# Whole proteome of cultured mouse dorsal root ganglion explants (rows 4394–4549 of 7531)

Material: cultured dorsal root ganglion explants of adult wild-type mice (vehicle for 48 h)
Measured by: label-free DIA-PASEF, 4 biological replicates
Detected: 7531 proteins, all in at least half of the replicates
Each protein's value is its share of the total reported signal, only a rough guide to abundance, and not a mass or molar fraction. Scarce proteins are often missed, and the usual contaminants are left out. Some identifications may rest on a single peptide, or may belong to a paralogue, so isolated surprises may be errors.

{"Gene name": "Plxnc1", "Protein name": "Plexin-C1", "Abundance (ppm)": 25}
{"Gene name": "Ythdc1", "Protein name": "YTH domain-containing protein 1", "Abundance (ppm)": 25}
{"Gene name": "Dynlt1", "Protein name": "Dynein light chain Tctex-type 1", "Abundance (ppm)": 25}
{"Gene name": "Syt12", "Protein name": "Synaptotagmin-12", "Abundance (ppm)": 25}
{"Gene name": "Bola1", "Protein name": "BolA-like protein 1", "Abundance (ppm)": 25}
{"Gene name": "Insr", "Protein name": "Insulin receptor", "Abundance (ppm)": 25}
{"Gene name": "Ppm1e", "Protein name": "Protein phosphatase 1E", "Abundance (ppm)": 25}
{"Gene name": "Kcnip3", "Protein name": "", "Abundance (ppm)": 25}
{"Gene name": "Tmem201", "Protein name": "Transmembrane protein 201", "Abundance (ppm)": 25}
{"Gene name": "Coa7", "Protein name": "Cytochrome c oxidase assembly factor 7", "Abundance (ppm)": 25}
{"Gene name": "Rab5if", "Protein name": "GEL complex subunit OPTI", "Abundance (ppm)": 25}
{"Gene name": "Fbxo3", "Protein name": "F-box only protein 3", "Abundance (ppm)": 25}
{"Gene name": "Trmt5", "Protein name": "tRNA (guanine(37)-N(1))-methyltransferase", "Abundance (ppm)": 25}
{"Gene name": "Uhrf1bp1l", "Protein name": "", "Abundance (ppm)": 25}
{"Gene name": "Irf2bpl", "Protein name": "Probable E3 ubiquitin-protein ligase IRF2BPL", "Abundance (ppm)": 25}
{"Gene name": "Icam2", "Protein name": "Intercellular adhesion molecule 2", "Abundance (ppm)": 25}
{"Gene name": "Cyp2d26", "Protein name": "Cytochrome P450 2D26", "Abundance (ppm)": 25}
{"Gene name": "Extl3", "Protein name": "Exostosin-like 3", "Abundance (ppm)": 25}
{"Gene name": "Ccpg1", "Protein name": "Cell cycle progression protein 1", "Abundance (ppm)": 25}
{"Gene name": "Fermt3", "Protein name": "Fermitin family homolog 3", "Abundance (ppm)": 25}
{"Gene name": "Wipi1", "Protein name": "WD repeat domain phosphoinositide-interacting protein 1", "Abundance (ppm)": 25}
{"Gene name": "Ccdc91", "Protein name": "Coiled-coil domain-containing protein 91", "Abundance (ppm)": 25}
{"Gene name": "Rasa3", "Protein name": "Ras GTPase-activating protein 3", "Abundance (ppm)": 25}
{"Gene name": "Afg1l", "Protein name": "AFG1-like ATPase", "Abundance (ppm)": 25}
{"Gene name": "Hdac4", "Protein name": "Histone deacetylase 4", "Abundance (ppm)": 25}
{"Gene name": "Mtpap", "Protein name": "Poly(A) RNA polymerase, mitochondrial", "Abundance (ppm)": 25}
{"Gene name": "Bcas2", "Protein name": "Pre-mRNA-splicing factor SPF27", "Abundance (ppm)": 25}
{"Gene name": "Tab1", "Protein name": "TGF-beta-activated kinase 1 and MAP3K7-binding protein 1", "Abundance (ppm)": 25}
{"Gene name": "Eml3", "Protein name": "Echinoderm microtubule-associated protein-like 3", "Abundance (ppm)": 25}
{"Gene name": "Kif3c", "Protein name": "Kinesin-like protein KIF3C", "Abundance (ppm)": 25}
{"Gene name": "Serhl", "Protein name": "Serine hydrolase-like protein", "Abundance (ppm)": 25}
{"Gene name": "Tanc1", "Protein name": "Protein TANC1", "Abundance (ppm)": 25}
{"Gene name": "Ndufaf6", "Protein name": "NADH dehydrogenase (ubiquinone) complex I, assembly factor 6", "Abundance (ppm)": 25}
{"Gene name": "Baiap2", "Protein name": "BAR/IMD domain-containing adapter protein 2", "Abundance (ppm)": 25}
{"Gene name": "Ppp2r2d", "Protein name": "Serine/threonine-protein phosphatase 2A 55 kDa regulatory subunit B delta isoform", "Abundance (ppm)": 25}
{"Gene name": "Smtn", "Protein name": "Smoothelin", "Abundance (ppm)": 25}
{"Gene name": "Mrps11", "Protein name": "Small ribosomal subunit protein uS11m", "Abundance (ppm)": 25}
{"Gene name": "Sms", "Protein name": "Spermine synthase", "Abundance (ppm)": 25}
{"Gene name": "Paqr6", "Protein name": "Membrane progestin receptor delta", "Abundance (ppm)": 25}
{"Gene name": "Evc", "Protein name": "EvC complex member EVC", "Abundance (ppm)": 25}
{"Gene name": "Ltn1", "Protein name": "E3 ubiquitin-protein ligase listerin", "Abundance (ppm)": 25}
{"Gene name": "Mrpl48", "Protein name": "Large ribosomal subunit protein mL48", "Abundance (ppm)": 25}
{"Gene name": "Atg5", "Protein name": "Autophagy protein 5", "Abundance (ppm)": 25}
{"Gene name": "Atp6v0a2", "Protein name": "V-type proton ATPase 116 kDa subunit a 2", "Abundance (ppm)": 25}
{"Gene name": "Ptpn13", "Protein name": "Tyrosine-protein phosphatase non-receptor type 13", "Abundance (ppm)": 25}
{"Gene name": "Adamts4", "Protein name": "A disintegrin and metalloproteinase with thrombospondin motifs 4", "Abundance (ppm)": 25}
{"Gene name": "Tmem263", "Protein name": "Transmembrane protein 263", "Abundance (ppm)": 25}
{"Gene name": "Snx15", "Protein name": "Sorting nexin-15", "Abundance (ppm)": 25}
{"Gene name": "Scly", "Protein name": "Selenocysteine lyase", "Abundance (ppm)": 25}
{"Gene name": "Fdx2", "Protein name": "Ferredoxin-2, mitochondrial", "Abundance (ppm)": 25}
{"Gene name": "Atp7a", "Protein name": "Copper-transporting ATPase 1", "Abundance (ppm)": 25}
{"Gene name": "Arfgap1", "Protein name": "ADP-ribosylation factor GTPase-activating protein 1", "Abundance (ppm)": 25}
{"Gene name": "Rab22a", "Protein name": "Ras-related protein Rab-22A", "Abundance (ppm)": 25}
{"Gene name": "Zfand6", "Protein name": "AN1-type zinc finger protein 6", "Abundance (ppm)": 25}
{"Gene name": "Mrpl27", "Protein name": "Large ribosomal subunit protein bL27m", "Abundance (ppm)": 25}
{"Gene name": "Pcdhga4", "Protein name": "Protocadherin gamma-A4", "Abundance (ppm)": 25}
{"Gene name": "Plxdc2", "Protein name": "Plexin domain-containing protein 2", "Abundance (ppm)": 25}
{"Gene name": "Akap13", "Protein name": "A-kinase anchor protein 13", "Abundance (ppm)": 25}
{"Gene name": "Rnf181", "Protein name": "E3 ubiquitin-protein ligase RNF181", "Abundance (ppm)": 25}
{"Gene name": "Rusc1", "Protein name": "AP-4 complex accessory subunit RUSC1", "Abundance (ppm)": 25}
{"Gene name": "Spg21", "Protein name": "Maspardin", "Abundance (ppm)": 25}
{"Gene name": "Abca7", "Protein name": "ATP-binding cassette sub-family A member 7", "Abundance (ppm)": 25}
{"Gene name": "Mmp14", "Protein name": "Matrix metalloproteinase-14", "Abundance (ppm)": 25}
{"Gene name": "Plekha1", "Protein name": "Pleckstrin homology domain-containing family A member 1", "Abundance (ppm)": 25}
{"Gene name": "Hps1", "Protein name": "BLOC-3 complex member HPS1", "Abundance (ppm)": 25}
{"Gene name": "Slc5a3", "Protein name": "Sodium/myo-inositol cotransporter", "Abundance (ppm)": 25}
{"Gene name": "Numb", "Protein name": "Protein numb homolog", "Abundance (ppm)": 25}
{"Gene name": "Slc7a1", "Protein name": "High affinity cationic amino acid transporter 1", "Abundance (ppm)": 25}
{"Gene name": "Cnnm3", "Protein name": "Metal transporter CNNM3", "Abundance (ppm)": 25}
{"Gene name": "Smyd5", "Protein name": "Protein-lysine N-trimethyltransferase SMYD5", "Abundance (ppm)": 25}
{"Gene name": "Nosip", "Protein name": "Nitric oxide synthase-interacting protein", "Abundance (ppm)": 25}
{"Gene name": "Map2k3", "Protein name": "Dual specificity mitogen-activated protein kinase kinase 3", "Abundance (ppm)": 25}
{"Gene name": "Dab2ip", "Protein name": "Disabled homolog 2-interacting protein", "Abundance (ppm)": 25}
{"Gene name": "Agfg2", "Protein name": "Arf-GAP domain and FG repeat-containing protein 2", "Abundance (ppm)": 25}
{"Gene name": "Commd3", "Protein name": "COMM domain-containing protein 3", "Abundance (ppm)": 25}
{"Gene name": "Polr1c", "Protein name": "DNA-directed RNA polymerases I and III subunit RPAC1", "Abundance (ppm)": 25}
{"Gene name": "Ppp2r2a", "Protein name": "Serine/threonine-protein phosphatase 2A 55 kDa regulatory subunit B alpha isoform", "Abundance (ppm)": 25}
{"Gene name": "Ntn4", "Protein name": "Netrin-4", "Abundance (ppm)": 25}
{"Gene name": "Mcm3", "Protein name": "DNA replication licensing factor MCM3", "Abundance (ppm)": 24}
{"Gene name": "Cc2d1a", "Protein name": "Coiled-coil and C2 domain-containing protein 1A", "Abundance (ppm)": 24}
{"Gene name": "Slc9a1", "Protein name": "Sodium/hydrogen exchanger 1", "Abundance (ppm)": 24}
{"Gene name": "Pfdn1", "Protein name": "Prefoldin subunit 1", "Abundance (ppm)": 24}
{"Gene name": "Them5", "Protein name": "Acyl-coenzyme A thioesterase THEM5", "Abundance (ppm)": 24}
{"Gene name": "Ryr2", "Protein name": "Ryanodine receptor 2", "Abundance (ppm)": 24}
{"Gene name": "Ttll7", "Protein name": "Tubulin polyglutamylase TTLL7", "Abundance (ppm)": 24}
{"Gene name": "Ccdc25", "Protein name": "Coiled-coil domain-containing protein 25", "Abundance (ppm)": 24}
{"Gene name": "Map3k20", "Protein name": "Mitogen-activated protein kinase kinase kinase 20", "Abundance (ppm)": 24}
{"Gene name": "RO60", "Protein name": "RNA-binding protein Ro60", "Abundance (ppm)": 24}
{"Gene name": "Clp1", "Protein name": "Polyribonucleotide 5'-hydroxyl-kinase Clp1", "Abundance (ppm)": 24}
{"Gene name": "Cstf2", "Protein name": "Cleavage stimulation factor subunit 2", "Abundance (ppm)": 24}
{"Gene name": "Dera", "Protein name": "Deoxyribose-phosphate aldolase", "Abundance (ppm)": 24}
{"Gene name": "Grn", "Protein name": "Progranulin", "Abundance (ppm)": 24}
{"Gene name": "Ptgds", "Protein name": "Prostaglandin-H2 D-isomerase", "Abundance (ppm)": 24}
{"Gene name": "Tmem223", "Protein name": "Transmembrane protein 223", "Abundance (ppm)": 24}
{"Gene name": "Slc35a1", "Protein name": "CMP-sialic acid transporter", "Abundance (ppm)": 24}
{"Gene name": "Pdpk1", "Protein name": "3-phosphoinositide-dependent protein kinase 1", "Abundance (ppm)": 24}
{"Gene name": "Cyp4x1", "Protein name": "Cytochrome P450 4X1", "Abundance (ppm)": 24}
{"Gene name": "Rad50", "Protein name": "DNA repair protein RAD50", "Abundance (ppm)": 24}
{"Gene name": "Daam1", "Protein name": "Disheveled-associated activator of morphogenesis 1", "Abundance (ppm)": 24}
{"Gene name": "Tomm40l", "Protein name": "Mitochondrial import receptor subunit TOM40B", "Abundance (ppm)": 24}
{"Gene name": "Champ1", "Protein name": "Chromosome alignment-maintaining phosphoprotein 1", "Abundance (ppm)": 24}
{"Gene name": "Tubgcp3", "Protein name": "Gamma-tubulin complex component 3", "Abundance (ppm)": 24}
{"Gene name": "Lyar", "Protein name": "Cell growth-regulating nucleolar protein", "Abundance (ppm)": 24}
{"Gene name": "Sf3b5", "Protein name": "Splicing factor 3B subunit 5", "Abundance (ppm)": 24}
{"Gene name": "Mrpl43", "Protein name": "Large ribosomal subunit protein mL43", "Abundance (ppm)": 24}
{"Gene name": "Endog", "Protein name": "Endonuclease G, mitochondrial", "Abundance (ppm)": 24}
{"Gene name": "Bace1", "Protein name": "Beta-secretase 1", "Abundance (ppm)": 24}
{"Gene name": "Pex16", "Protein name": "Peroxisomal membrane protein PEX16", "Abundance (ppm)": 24}
{"Gene name": "Ttc17", "Protein name": "Tetratricopeptide repeat protein 17", "Abundance (ppm)": 24}
{"Gene name": "Pi4kb", "Protein name": "Phosphatidylinositol 4-kinase beta", "Abundance (ppm)": 24}
{"Gene name": "Katnal1", "Protein name": "Katanin p60 ATPase-containing subunit A-like 1", "Abundance (ppm)": 24}
{"Gene name": "Slc25a29", "Protein name": "Mitochondrial basic amino acids transporter", "Abundance (ppm)": 24}
{"Gene name": "Fry", "Protein name": "Protein furry homolog", "Abundance (ppm)": 24}
{"Gene name": "Sez6l", "Protein name": "Seizure 6-like protein", "Abundance (ppm)": 24}
{"Gene name": "Dhps", "Protein name": "Deoxyhypusine synthase", "Abundance (ppm)": 24}
{"Gene name": "Kpna1", "Protein name": "Importin subunit alpha-5", "Abundance (ppm)": 24}
{"Gene name": "Ppox", "Protein name": "Protoporphyrinogen oxidase", "Abundance (ppm)": 24}
{"Gene name": "Ppp4r1", "Protein name": "Serine/threonine-protein phosphatase 4 regulatory subunit 1", "Abundance (ppm)": 24}
{"Gene name": "Txlng", "Protein name": "Gamma-taxilin", "Abundance (ppm)": 24}
{"Gene name": "Nrp1", "Protein name": "Neuropilin-1", "Abundance (ppm)": 24}
{"Gene name": "Naa38", "Protein name": "N-alpha-acetyltransferase 38, NatC auxiliary subunit", "Abundance (ppm)": 24}
{"Gene name": "Wdr45", "Protein name": "WD repeat domain phosphoinositide-interacting protein 4", "Abundance (ppm)": 24}
{"Gene name": "Sema4f", "Protein name": "Semaphorin-4F", "Abundance (ppm)": 24}
{"Gene name": "Camsap3", "Protein name": "Calmodulin-regulated spectrin-associated protein 3", "Abundance (ppm)": 24}
{"Gene name": "Romo1", "Protein name": "Reactive oxygen species modulator 1", "Abundance (ppm)": 24}
{"Gene name": "Recql4", "Protein name": "ATP-dependent DNA helicase Q4", "Abundance (ppm)": 24}
{"Gene name": "Gstt3", "Protein name": "Glutathione S-transferase theta-3", "Abundance (ppm)": 24}
{"Gene name": "Enpp5", "Protein name": "Ectonucleotide pyrophosphatase/phosphodiesterase family member 5", "Abundance (ppm)": 24}
{"Gene name": "Cgref1", "Protein name": "Cell growth regulator with EF hand domain protein 1", "Abundance (ppm)": 24}
{"Gene name": "Samd9l", "Protein name": "Sterile alpha motif domain-containing protein 9-like", "Abundance (ppm)": 24}
{"Gene name": "Lsm7", "Protein name": "U6 snRNA-associated Sm-like protein LSm7", "Abundance (ppm)": 24}
{"Gene name": "Stx16", "Protein name": "Syntaxin-16", "Abundance (ppm)": 24}
{"Gene name": "Thbd", "Protein name": "Thrombomodulin", "Abundance (ppm)": 24}
{"Gene name": "Nup62", "Protein name": "Nuclear pore glycoprotein p62", "Abundance (ppm)": 24}
{"Gene name": "Vps13a", "Protein name": "Intermembrane lipid transfer protein VPS13A", "Abundance (ppm)": 24}
{"Gene name": "Mrps25", "Protein name": "Small ribosomal subunit protein mS25", "Abundance (ppm)": 24}
{"Gene name": "Kif1b", "Protein name": "Kinesin-like protein KIF1B", "Abundance (ppm)": 24}
{"Gene name": "Dtnb", "Protein name": "Dystrobrevin beta", "Abundance (ppm)": 24}
{"Gene name": "Micall2", "Protein name": "MICAL-like protein 2", "Abundance (ppm)": 24}
{"Gene name": "Nfic", "Protein name": "Nuclear factor 1 C-type", "Abundance (ppm)": 24}
{"Gene name": "Ift22", "Protein name": "Intraflagellar transport protein 22 homolog", "Abundance (ppm)": 24}
{"Gene name": "Tbc1d23", "Protein name": "TBC1 domain family member 23", "Abundance (ppm)": 24}
{"Gene name": "Rnf20", "Protein name": "E3 ubiquitin-protein ligase BRE1A", "Abundance (ppm)": 24}
{"Gene name": "Ptprn", "Protein name": "Receptor-type tyrosine-protein phosphatase-like N", "Abundance (ppm)": 24}
{"Gene name": "Ndfip1", "Protein name": "NEDD4 family-interacting protein 1", "Abundance (ppm)": 24}
{"Gene name": "C1qtnf3", "Protein name": "Complement C1q tumor necrosis factor-related protein 3", "Abundance (ppm)": 24}
{"Gene name": "Tnfrsf21", "Protein name": "Tumor necrosis factor receptor superfamily member 21", "Abundance (ppm)": 24}
{"Gene name": "Uros", "Protein name": "Uroporphyrinogen-III synthase", "Abundance (ppm)": 24}
{"Gene name": "Avl9", "Protein name": "Late secretory pathway protein AVL9 homolog", "Abundance (ppm)": 24}
{"Gene name": "Ctsf", "Protein name": "Cathepsin F", "Abundance (ppm)": 24}
{"Gene name": "Gcnt2", "Protein name": "N-acetyllactosaminide beta-1,6-N-acetylglucosaminyl-transferase", "Abundance (ppm)": 24}
{"Gene name": "Ppic", "Protein name": "Peptidyl-prolyl cis-trans isomerase C", "Abundance (ppm)": 24}
{"Gene name": "Nras", "Protein name": "GTPase NRas", "Abundance (ppm)": 24}
{"Gene name": "Kif18a", "Protein name": "Kinesin-like protein KIF18A", "Abundance (ppm)": 24}
{"Gene name": "Tubal3", "Protein name": "Tubulin alpha chain-like 3", "Abundance (ppm)": 24}
{"Gene name": "Lpcat1", "Protein name": "Lysophosphatidylcholine acyltransferase 1", "Abundance (ppm)": 24}